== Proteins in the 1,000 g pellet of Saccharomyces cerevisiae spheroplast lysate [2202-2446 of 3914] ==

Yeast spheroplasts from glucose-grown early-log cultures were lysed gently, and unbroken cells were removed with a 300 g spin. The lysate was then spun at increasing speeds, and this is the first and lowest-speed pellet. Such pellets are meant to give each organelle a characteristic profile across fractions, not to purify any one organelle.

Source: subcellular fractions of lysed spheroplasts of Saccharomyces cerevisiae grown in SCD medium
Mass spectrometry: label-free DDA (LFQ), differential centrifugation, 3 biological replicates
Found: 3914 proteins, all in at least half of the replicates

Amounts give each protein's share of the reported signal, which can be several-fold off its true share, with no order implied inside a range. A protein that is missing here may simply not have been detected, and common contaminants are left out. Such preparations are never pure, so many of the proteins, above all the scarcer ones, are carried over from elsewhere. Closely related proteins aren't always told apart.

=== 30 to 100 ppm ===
ABP140 [Q08641]
AEP1 [P32493]
AGC1 [Q12482]
AIM14 [P53109]
AIM39 [Q08223]
ALG14 [P38242]
ALG8 [P40351]
APL5 [Q08951]
ASI3 [P53983]
BCH1 [Q05029]
BIM1 [P40013]
BUD23 [P25627]
BUR2 [Q05949]
CAB3 [P36076]
CBK1 [P53894]
CCH1 [P50077]
CDC21 [P06785]
CDC24 [P11433]
CDC31 [P06704]
CDC55 [Q00362]
CET1 [O13297]
CHS2 [P14180]
CHS7 [P38843]
CIK1 [Q01649]
CKB1 [P43639]
CKS1 [P20486]
COQ2 [P32378]
COS1/COS3/COS2 [P53822]
CPR2 [P23285]
CSC1 [Q06538]
CUB1 [Q08977]
CUE5 [Q08412]
CYC2 [P38909]
DAP1 [Q12091]
DET1 [Q99288]
DIA4 [P38705]
DIG1 [Q03063]
DOP1 [Q03921]
DOT6 [P40059]
DPP1 [Q05521]
DSS1 [P39112]
DUS1 [P53759]
EBS1 [Q03466]
ECM38 [Q05902]
EFM1 [P38732]
ELF1 [P36053]
ELP2 [P42935]
ENT2 [Q05785]
ENT3 [P47160]
ENT4 [Q07872]
ENV10 [Q99382]
ERV2 [Q12284]
ESF2 [P53743]
EXO84 [P38261]
FKH2 [P41813]
FMP32 [P43557]
FMP40 [Q08968]
FOL3 [Q12676]
FRD1 [P32614]
FUN26 [P31381]
FUN30 [P31380]
GCD6 [P32501]
GCN2 [P15442]
GDT1 [P38301]
GEP3 [Q08622]
GIM5 [Q04493]
GIR2 [Q03768]
GRH1 [Q04410]
GUF1 [P46943]
HAM1 [P47119]
HDA1 [P53973]
HEL2 [Q05580]
HIS5 [P07172]
HOL1 [P53389]
HSH155 [P49955]
HSL1 [P34244]
HTL1 [Q9URQ5]
HXK1 [P04806]
IES1 [P43579]
IES3 [Q12345]
IES5 [P40060]
IGO2 [Q9P305]
INO80 [P53115]
IPI1 [P38803]
KEL3 [Q08979]
KIN2 [P13186]
KIN4 [Q01919]
LCB5 [Q06147]
LDH1 [P38139]
LDO16 [P40219]
LEA1 [Q08963]
LTE1 [P07866]
LTP1 [P40347]
MCM4 [P30665]
MCM5 [P29496]
MET4 [P32389]
MIP1 [P15801]
MMM1 [P41800]
MOB2 [P43563]
MOT3 [P54785]
MRP8 [P35719]
MRX3 [P38172]
MRX6 [P48564]
MSH2 [P25847]
MSI1 [P13712]
MSO1 [P53604]
MXR1 [P40029]
MYO3 [P36006]
NAT3 [Q06504]
NAT5 [Q08689]
NCA2 [Q12374]
NCE101 [Q02820]
NNF2 [P53253]
NOP8 [Q08287]
NPA3 [P47122]
ORC4 [P54791]
PAN3 [P36102]
PAR32 [Q12515]
PCF11 [P39081]
PDS5 [Q04264]
PEP5 [P12868]
PET54 [P10834]
PEX3 [P28795]
PKH2 [Q12236]
PMT7 [Q06644]
POF1 [P25576]
POL12 [P38121]
POP6 [P53218]
POR2 [P40478]
PPH21 [P23594]
PPH22 [P23595]
PPN1 [Q04119]
PPT1 [P53043]
PPX1 [P38698]
PRP19 [P32523]
PRR1 [P28708]
PSP1 [P50896]
PSR1 [Q07800]
PTC4 [P38089]
PTR2 [P32901]
PUT1 [P09368]
PYC1 [P11154]
QNS1 [P38795]
RAD52 [P06778]
RAT1 [Q02792]
RDH54 [P38086]
REH1 [Q06709]
REP1 [P03871]
RGR1 [P19263]
RMD1 [Q03441]
RMT2 [Q03305]
RNA15 [P25299]
RPC17 [P47076]
RQC2 [Q12532]
RRP4 [P38792]
RRP42 [Q12277]
RRP43 [P25359]
RRP45 [Q05636]
RRT14 [P40470]
RSC1 [P53236]
RTC5 [Q12108]
RTG2 [P32608]
RTT106 [P40161]
SAY1 [P53324]
SDH6 [Q3E785]
SDS22 [P36047]
SDS23 [P53172]
SEN15 [Q04675]
SEN2 [P16658]
SET3 [P36124]
SFM1 [Q12314]
SHP1 [P34223]
SIP5 [P40210]
SIS2 [P36024]
SKG1 [P36169]
SKG6 [P32900]
SKN7 [P38889]
SKT5 [P34226]
SLP1 [Q12232]
SMC1 [P32908]
SMD1 [Q02260]
SMD2 [Q06217]
SMM1 [P53720]
SNF6 [P18888]
SOK2 [P53438]
SOV1 [Q04748]
SPB4 [P25808]
SPT14 [P32363]
SRB2 [P34162]
SST2 [P11972]
STB3 [Q12427]
STE6 [P12866]
STR3 [P53101]
SUB1 [P54000]
SVL3 [Q03088]
SWI6 [P09959]
SXM1 [Q04175]
SYO1 [Q07395]
TAF2 [P23255]
TAF8 [Q03750]
TAM41 [P53230]
TBF1 [Q02457]
TCO89 [Q08921]
TFA1 [P36100]
TMA23 [Q03525]
TOA2 [P32774]
TOP1 [P04786]
TOS7 [Q08157]
TPC1 [P53257]
TRL1 [P09880]
TRM5 [P38793]
TRP4 [P07285]
TY1B-H [O13535]
UBC1 [P21734]
UBP10 [P53874]
UBR2 [Q07963]
UFD1 [P53044]
UFD2 [P54860]
UIP3 [P39547]
UTP30 [P36144]
VAC14 [Q06708]
VAM6 [Q07468]
VAM7 [P32912]
VPS17 [P32913]
VPS74 [Q06385]
VTH2/VTH1 [P40890]
YAP1802 [P53309]
YBL028C [P38202]
YBL036C [P38197]
YCS4 [Q06156]
YDC1 [Q02896]
YEA6 [P39953]
YGL242C [P53066]
YGR250C [P53316]
YGR283C [P53336]
YHI9 [P38765]
YJL055W [P47044]
YJR015W [P47090]
YMR310C [Q04867]
YMR315W [Q04869]
YOL098C [Q12496]
YPL107W [Q02873]
YRA2 [P36036]
YSC83 [P32792]
YTA7 [P40340]